Streptomyces coelicolor Phosphoglucosamine mutase (glmM)

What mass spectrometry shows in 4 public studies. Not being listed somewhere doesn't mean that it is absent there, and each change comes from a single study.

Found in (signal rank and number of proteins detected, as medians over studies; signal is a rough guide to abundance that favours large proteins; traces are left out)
* cultured cells: no. 1100 of 1800 (3 studies, 640 to 1200)

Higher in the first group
* strain 2H1I vs wild type, in Streptomyces coelicolor colonies grown on SFM agar: 2.1× (n=3)
* strain 9H1A vs wild type, in Streptomyces coelicolor colonies grown on SFM agar: 2.3× (n=3)

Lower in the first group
* 65 h vs 33 h after inoculation (after vs before phosphate depletion), in mycelium of Streptomyces coelicolor M1152 from batch fermentations: 2.4× (n=3)